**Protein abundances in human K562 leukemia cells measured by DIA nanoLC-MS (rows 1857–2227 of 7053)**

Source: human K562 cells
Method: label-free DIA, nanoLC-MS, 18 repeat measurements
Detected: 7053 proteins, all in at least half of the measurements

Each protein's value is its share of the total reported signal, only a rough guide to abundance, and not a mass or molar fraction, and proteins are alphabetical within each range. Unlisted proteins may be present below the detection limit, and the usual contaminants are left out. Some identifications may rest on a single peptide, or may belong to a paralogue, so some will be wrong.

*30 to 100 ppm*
gene	protein_name
AAMP	Angio-associated migratory cell protein
AATF	Protein AATF
ABCB10	ATP-binding cassette sub-family B member 10, mitochondrial
ABHD14B	Putative protein-lysine deacylase ABHD14B
ABI1	Abl interactor 1
ACAA2	3-ketoacyl-CoA thiolase, mitochondrial
ACBD3	Golgi resident protein GCP60
ACBD6	Acyl-CoA-binding domain-containing protein 6
ADD2	Beta-adducin
AKAP8L	A-kinase anchor protein 8-like
ALDH2	Aldehyde dehydrogenase, mitochondrial
AMPD2	AMP deaminase 2
ANAPC7	Anaphase-promoting complex subunit 7
ANKRD27	Ankyrin repeat domain-containing protein 27
AP1M1	AP-1 complex subunit mu-1
AP1S1	AP-1 complex subunit sigma-1A
AP3S1	AP-3 complex subunit sigma-1
APOBEC3B	DNA dC->dU-editing enzyme APOBEC-3B
APOE	Apolipoprotein E
ARAF	Serine/threonine-protein kinase A-Raf
ARFGAP2	ADP-ribosylation factor GTPase-activating protein 2
ARL1	ADP-ribosylation factor-like protein 1
ARL3	ADP-ribosylation factor-like protein 3
ARL6IP1	ADP-ribosylation factor-like protein 6-interacting protein 1
ARPC5	Actin-related protein 2/3 complex subunit 5
ARPP19	cAMP-regulated phosphoprotein 19
ATP6V1F	V-type proton ATPase subunit F
BAIAP2	BAR/IMD domain-containing adapter protein 2
BAZ1B	Tyrosine-protein kinase BAZ1B
BCAS2	Pre-mRNA-splicing factor SPF27
BCL2L13	Bcl-2-like protein 13
BTF3L4	Transcription factor BTF3 homolog 4
BUB1B	Mitotic checkpoint serine/threonine-protein kinase BUB1 beta
C1orf52	UPF0690 protein C1orf52
C9orf78	Splicing factor C9orf78
CANT1	Soluble calcium-activated nucleotidase 1
CAVIN2	Caveolae-associated protein 2
CCDC9	Coiled-coil domain-containing protein 9
CCNB1	G2/mitotic-specific cyclin-B1
CD151	CD151 antigen
CD2BP2	CD2 antigen cytoplasmic tail-binding protein 2
CDC16	Cell division cycle protein 16 homolog
CDC20	Cell division cycle protein 20 homolog
CDCA2	Cell division cycle-associated protein 2
CDV3	Protein CDV3 homolog
CFAP298	Cilia- and flagella-associated protein 298
CFDP1	Craniofacial development protein 1
CHAF1B	Chromatin assembly factor 1 subunit B
CHMP1A	Charged multivesicular body protein 1a
CIAO1	Probable cytosolic iron-sulfur protein assembly protein CIAO1
CLIC4	Chloride intracellular channel protein 4
CLPB	Mitochondrial disaggregase
CNOT1	CCR4-NOT transcription complex subunit 1
COASY	Bifunctional coenzyme A synthase
COPS5	COP9 signalosome complex subunit 5
COPS7B	COP9 signalosome complex subunit 7b
COQ8A	Atypical kinase COQ8A, mitochondrial
CORO7	Coronin-7
CPSF4	Cleavage and polyadenylation specificity factor subunit 4
CRLF3	Cytokine receptor-like factor 3
CSK	Tyrosine-protein kinase CSK
CTNNBL1	Beta-catenin-like protein 1
CTNND1	Catenin delta-1
CTPS2	CTP synthase 2
CTR9	RNA polymerase-associated protein CTR9 homolog
CUL4A	Cullin-4A
CXXC1	CXXC-type zinc finger protein 1
CYB5B	Cytochrome b5 type B
DCUN1D5	DCN1-like protein 5
DDI2	Protein DDI1 homolog 2
DDX19A	ATP-dependent RNA helicase DDX19A
DDX41	Probable ATP-dependent RNA helicase DDX41
DHPS	Deoxyhypusine synthase
DHRS11	Dehydrogenase/reductase SDR family member 11
DHX16	Pre-mRNA-splicing factor ATP-dependent RNA helicase DHX16
DHX38	Pre-mRNA-splicing factor ATP-dependent RNA helicase PRP16
DHX8	ATP-dependent RNA helicase DHX8
DLGAP5	Disks large-associated protein 5
DNAAF5	Dynein axonemal assembly factor 5
DNAJB6	DnaJ homolog subfamily B member 6
DNAJC19	Mitochondrial import inner membrane translocase subunit TIM14
DPH5	Diphthine methyl ester synthase
E2F4	Transcription factor E2F4
EED	Polycomb protein EED
EIF1AD	Probable RNA-binding protein EIF1AD
EIF2AK2	Interferon-induced, double-stranded RNA-activated protein kinase
EIF2B4	Translation initiation factor eIF2B subunit delta
ELAC2	Zinc phosphodiesterase ELAC protein 2
ELP2	Elongator complex protein 2
ELP3	Elongator complex protein 3
EPB41L2	Band 4.1-like protein 2
EPPK1	Epiplakin
EPS15	Epidermal growth factor receptor substrate 15
EPS15L1	Epidermal growth factor receptor substrate 15-like 1
ERH	Enhancer of rudimentary homolog
ESF1	ESF1 homolog
FAF2	FAS-associated factor 2
FANCI	Fanconi anemia group I protein
FDFT1	Squalene synthase
FHOD1	FH1/FH2 domain-containing protein 1
FYB1	FYN-binding protein 1
GABARAPL2	Gamma-aminobutyric acid receptor-associated protein-like 2
GALM	Galactose mutarotase
GALNT2	Polypeptide N-acetylgalactosaminyltransferase 2
GFPT1	Glutamine--fructose-6-phosphate aminotransferase [isomerizing] 1
GID8	Glucose-induced degradation protein 8 homolog
GINS2	DNA replication complex GINS protein PSF2
GLMN	Glomulin
GNB1L	Guanine nucleotide-binding protein subunit beta-like protein 1
GNL2	Nucleolar GTP-binding protein 2
GNPDA1	Glucosamine-6-phosphate deaminase 1
GOLPH3	Golgi phosphoprotein 3
GOPC	Golgi-associated PDZ and coiled-coil motif-containing protein
GPATCH4	G patch domain-containing protein 4
GPHN	Gephyrin
GPS1	COP9 signalosome complex subunit 1
GTF2B	Transcription initiation factor IIB
H1-10	Histone H1.10
HAX1	HCLS1-associated protein X-1
HEXA	Beta-hexosaminidase subunit alpha
HEXIM1	Protein HEXIM1
HTRA2	Serine protease HTRA2, mitochondrial
ICAM1	Intercellular adhesion molecule 1
IK	Protein Red
IMP3	U3 small nucleolar ribonucleoprotein protein IMP3
IMPA1	Inositol monophosphatase 1
INTS13	Integrator complex subunit 13
IPO9	Importin-9
IRGQ	Immunity-related GTPase family Q protein
IST1	IST1 homolog
ISY1	Pre-mRNA-splicing factor ISY1 homolog
ITPA	Inosine triphosphate pyrophosphatase
IWS1	Protein IWS1 homolog
KAT7	Histone acetyltransferase KAT7
KIAA1143	Uncharacterized protein KIAA1143
KIDINS220	Kinase D-interacting substrate of 220 kDa
KIF11	Kinesin-like protein KIF11
KIF22	Kinesin-like protein KIF22
KIF4A	Chromosome-associated kinesin KIF4A
KIN	DNA/RNA-binding protein KIN17
KPNA1	Importin subunit alpha-5
KRR1	KRR1 small subunit processome component homolog
LACTB2	Endoribonuclease LACTB2
LANCL1	Glutathione S-transferase LANCL1
LARP4	La-related protein 4
LARS2	Leucine--tRNA ligase, mitochondrial
LBR	Delta(14)-sterol reductase LBR
LDAH	Lipid droplet-associated hydrolase
LDHAL6B	L-lactate dehydrogenase A-like 6B
LIG1	DNA ligase 1
LIG3	DNA ligase 3
LIMS1	LIM and senescent cell antigen-like-containing domain protein 1
LIN28B	Protein lin-28 homolog B
LRRC40	Leucine-rich repeat-containing protein 40
LRWD1	Leucine-rich repeat and WD repeat-containing protein 1
LSG1	Large subunit GTPase 1 homolog
LTA4H	Leukotriene A-4 hydrolase
LYPLA2	Acyl-protein thioesterase 2
MACF1	Microtubule-actin cross-linking factor 1, isoforms 1/2/3/4/5
MACROD1	ADP-ribose glycohydrolase MACROD1
MAD1L1	Mitotic spindle assembly checkpoint protein MAD1
MAP1LC3B2/MAP1LC3B	Microtubule-associated protein 1 light chain 3 beta 2
MAPK14	Mitogen-activated protein kinase 14
MAX	Protein max
MDN1	Midasin
MEAF6	Chromatin modification-related protein MEAF6
MFAP1	Microfibrillar-associated protein 1
MGST3	Glutathione S-transferase 3, mitochondrial
MIX23	Protein MIX23
MMS19	MMS19 nucleotide excision repair protein homolog
MRPL10	Large ribosomal subunit protein uL10m
MRPL11	Large ribosomal subunit protein uL11m
MRPL13	Large ribosomal subunit protein uL13m
MRPL15	Large ribosomal subunit protein uL15m
MRPL16	Large ribosomal subunit protein uL16m
MRPL18	Large ribosomal subunit protein uL18m
MRPL22	Large ribosomal subunit protein uL22m
MRPL23	Large ribosomal subunit protein uL23m
MRPL40	Large ribosomal subunit protein mL40
MRPL41	Large ribosomal subunit protein mL41
MRPL46	Large ribosomal subunit protein mL46
MRPL49	Large ribosomal subunit protein mL49
MRPL9	Large ribosomal subunit protein bL9m
MRPS16	Small ribosomal subunit protein bS16m
MRPS17	Small ribosomal subunit protein uS17m
MRPS2	Small ribosomal subunit protein uS2m
MRPS26	Small ribosomal subunit protein mS26
MRPS27	Small ribosomal subunit protein mS27
MRPS35	Small ribosomal subunit protein mS35
MRPS5	Small ribosomal subunit protein uS5m
MSH3	DNA mismatch repair protein Msh3
MTDH	Protein LYRIC
MTX1	Metaxin-1
MTX2	Metaxin-2
NAA20	N-alpha-acetyltransferase 20
NAXE	NAD(P)H-hydrate epimerase
NBAS	NBAS subunit of NRZ tethering complex
NCOA5	Nuclear receptor coactivator 5
NDUFA3	NADH dehydrogenase [ubiquinone] 1 alpha subcomplex subunit 3
NDUFA4	Cytochrome c oxidase subunit NDUFA4
NDUFA9	NADH dehydrogenase [ubiquinone] 1 alpha subcomplex subunit 9, mitochondrial
NDUFAB1	Acyl carrier protein, mitochondrial
NDUFS7	NADH dehydrogenase [ubiquinone] iron-sulfur protein 7, mitochondrial
NECAP2	Adaptin ear-binding coat-associated protein 2
NELFA	Negative elongation factor A
NELFCD	Negative elongation factor C/D
NENF	Neudesin
NGDN	Neuroguidin
NGLY1	Peptide-N(4)-(N-acetyl-beta-glucosaminyl)asparagine amidase
NIBAN2	Protein Niban 2
NIFK	MKI67 FHA domain-interacting nucleolar phosphoprotein
NIP7	60S ribosome subunit biogenesis protein NIP7 homolog
NOP53	Ribosome biogenesis protein NOP53
NPLOC4	Nuclear protein localization protein 4 homolog
NRBP1	Nuclear receptor-binding protein
NSUN5	28S rRNA (cytosine-C(5))-methyltransferase
NSUN6	tRNA (cytosine(72)-C(5))-methyltransferase NSUN6
NT5DC1	5'-nucleotidase domain-containing protein 1
NTPCR	Cancer-related nucleoside-triphosphatase
NUFIP2	FMR1-interacting protein NUFIP2
OGDH	2-oxoglutarate dehydrogenase complex component E1
OPA1	Dynamin-like GTPase OPA1, mitochondrial
OXA1L	Mitochondrial inner membrane protein OXA1L
PACSIN2	Protein kinase C and casein kinase substrate in neurons protein 2
PAK1IP1	p21-activated protein kinase-interacting protein 1
PBDC1	Protein PBDC1
PCID2	PCI domain-containing protein 2
PCM1	Pericentriolar material 1 protein
PDCD11	Protein RRP5 homolog
PDCD2	Programmed cell death protein 2
PDE12	2',5'-phosphodiesterase 12
PDS5B	Sister chromatid cohesion protein PDS5 homolog B
PEA15	Astrocytic phosphoprotein PEA-15
PELO	Protein pelota homolog
PGRMC2	Membrane-associated progesterone receptor component 2
PI4KA	Phosphatidylinositol 4-kinase alpha
PIP4K2C	Phosphatidylinositol 5-phosphate 4-kinase type-2 gamma
PITPNB	Phosphatidylinositol transfer protein beta isoform
PLEKHF2	Pleckstrin homology domain-containing family F member 2
PLP2	Proteolipid protein 2
PML	Protein PML
PMVK	Phosphomevalonate kinase
POLA2	DNA polymerase alpha subunit B
POLD2	DNA polymerase delta subunit 2
POLDIP2	Polymerase delta-interacting protein 2
POLR1A	DNA-directed RNA polymerase I subunit RPA1
POLR2B	DNA-directed RNA polymerase II subunit RPB2
POLR2G	DNA-directed RNA polymerase II subunit RPB7
POLR2H	DNA-directed RNA polymerases I, II, and III subunit RPABC3
PPHLN1	Periphilin-1
PPIP5K2	Inositol hexakisphosphate and diphosphoinositol-pentakisphosphate kinase 2
PRC1	Protein regulator of cytokinesis 1
PREB	Guanine nucleotide-exchange factor SEC12
PREPL	Prolyl endopeptidase-like
PRKAG1	5'-AMP-activated protein kinase subunit gamma-1
PRKAR1A	cAMP-dependent protein kinase type I-alpha regulatory subunit
PRMT3	Protein arginine N-methyltransferase 3
PRPF38B	Pre-mRNA-splicing factor 38B
PRRC1	Protein PRRC1
PSMD10	26S proteasome non-ATPase regulatory subunit 10
PTCD3	Small ribosomal subunit protein mS39
PUM3	Pumilio homolog 3
RAB21	Ras-related protein Rab-21
RAB3GAP1	Rab3 GTPase-activating protein catalytic subunit
RAB3GAP2	Rab3 GTPase-activating protein non-catalytic subunit
RABIF	Guanine nucleotide exchange factor MSS4
RAD17	Cell cycle checkpoint protein RAD17
RANBP9	Ran-binding protein 9
RAP2B	Ras-related protein Rap-2b
RBBP5	Retinoblastoma-binding protein 5
RBM12B	RNA-binding protein 12B
RBM15	RNA-binding protein 15
RBM27	RNA-binding protein 27
REEP5	Receptor expression-enhancing protein 5
RHOG	Rho-related GTP-binding protein RhoG
RING1	E3 ubiquitin-protein ligase RING1
RMDN3	Regulator of microtubule dynamics protein 3
RNASEH2A	Ribonuclease H2 subunit A
RNF181	E3 ubiquitin-protein ligase RNF181
RNF2	E3 ubiquitin-protein ligase RING2
RPAP3	RNA polymerase II-associated protein 3
RPF2	Ribosome production factor 2 homolog
RPN1	Dolichyl-diphosphooligosaccharide--protein glycosyltransferase subunit 1
RPS27L	Ribosomal protein eS27-like
RPS6KA3	Ribosomal protein S6 kinase alpha-3
RSRC2	Arginine/serine-rich coiled-coil protein 2
RTCA	RNA 3'-terminal phosphate cyclase
SAMM50	Sorting and assembly machinery component 50 homolog
SAP18	Histone deacetylase complex subunit SAP18
SART1	U4/U6.U5 tri-snRNP-associated protein 1
SCAF1	Splicing factor, arginine/serine-rich 19
SCAF4	SR-related and CTD-associated factor 4
SCCPDH	Saccharopine dehydrogenase-like oxidoreductase
SCML2	Sex comb on midleg-like protein 2
SEC22B	Vesicle-trafficking protein SEC22b
SELENOH	Selenoprotein H
SEPTIN5	Septin-5
SF3B5	Splicing factor 3B subunit 5
SH3GLB2	Endophilin-B2
SHTN1	Shootin-1
SLC25A21	Mitochondrial 2-oxodicarboxylate carrier
SLC2A3	Solute carrier family 2, facilitated glucose transporter member 3
SLC35B2	Adenosine 3'-phospho 5'-phosphosulfate transporter 1
SLC38A5	Sodium-coupled neutral amino acid transporter 5
SLC4A1AP	Kanadaptin
SLTM	SAFB-like transcription modulator
SMAP2	Stromal membrane-associated protein 2
SMARCD1	SWI/SNF-related matrix-associated actin-dependent regulator of chromatin subfamily D member 1
SMARCD2	SWI/SNF-related matrix-associated actin-dependent regulator of chromatin subfamily D member 2
SMG8	Nonsense-mediated mRNA decay factor SMG8
SMNDC1	Survival of motor neuron-related-splicing factor 30
SNRNP27	U4/U6.U5 small nuclear ribonucleoprotein 27 kDa protein
SNX9	Sorting nexin-9
SORD	Sorbitol dehydrogenase
SP1	Transcription factor Sp1
SPAG5	Sperm-associated antigen 5
SPC24	Kinetochore protein Spc24
SPDL1	Protein Spindly
SPOUT1	28S rRNA (uridine-N(3))-methyltransferase
SPTBN1	Spectrin beta chain, non-erythrocytic 1
SRA1	Steroid receptor RNA activator 1
SRSF5	Serine/arginine-rich splicing factor 5
SSU72	RNA polymerase II subunit A C-terminal domain phosphatase SSU72
STAT5B	Signal transducer and activator of transcription 5B
STEAP3	Metalloreductase STEAP3
STK24	Serine/threonine-protein kinase 24
SUCLA2	Succinate--CoA ligase [ADP-forming] subunit beta, mitochondrial
SUPT6H	Transcription elongation factor SPT6
SYPL1	Synaptophysin-like protein 1
TAL1	T-cell acute lymphocytic leukemia protein 1
TBL2	Transducin beta-like protein 2
TCF12	Transcription factor 12
TCF20	Transcription factor 20
TES	Testin
TFB1M	Dimethyladenosine transferase 1, mitochondrial
THUMPD3	tRNA (guanine(6)-N(2))-methyltransferase THUMP3
THYN1	Thymocyte nuclear protein 1
TIMM22	Mitochondrial import inner membrane translocase subunit Tim22
TM9SF2	Transmembrane 9 superfamily member 2
TMEM126A	Transmembrane protein 126A
TMOD3	Tropomodulin-3
TOE1	Target of EGR1 protein 1
TOP2A	DNA topoisomerase 2-alpha
TP53RK	EKC/KEOPS complex subunit TP53RK
TPRKB	EKC/KEOPS complex subunit TPRKB
TRAPPC3	Trafficking protein particle complex subunit 3
TRIM25	E3 ubiquitin/ISG15 ligase TRIM25
TRMT1	tRNA (guanine(26)-N(2))-dimethyltransferase
TSFM	Elongation factor Ts, mitochondrial
TTC27	Tetratricopeptide repeat protein 27
UBA5	Ubiquitin-like modifier-activating enzyme 5
UBE2O	(E3-independent) E2 ubiquitin-conjugating enzyme
UBE3A	Ubiquitin-protein ligase E3A
UBLCP1	Ubiquitin-like domain-containing CTD phosphatase 1
UBQLN4	Ubiquilin-4
USP24	Ubiquitin carboxyl-terminal hydrolase 24
WASF2	Actin-binding protein WASF2
WDR33	pre-mRNA 3' end processing protein WDR33
WDR62	WD repeat-containing protein 62
WDR82	WD repeat-containing protein 82
WTAP	Pre-mRNA-splicing regulator WTAP
XPNPEP1	Xaa-Pro aminopeptidase 1
YOD1	Ubiquitin thioesterase OTU1
YTHDF3	YTH domain-containing family protein 3
ZC3H11A	Zinc finger CCCH domain-containing protein 11A
ZC3H18	Zinc finger CCCH domain-containing protein 18
ZFYVE19	Abscission/NoCut checkpoint regulator
ZNF131	Zinc finger protein 131
ZNF318	Zinc finger protein 318
ZNF330	Zinc finger protein 330
ZNF638	Zinc finger protein 638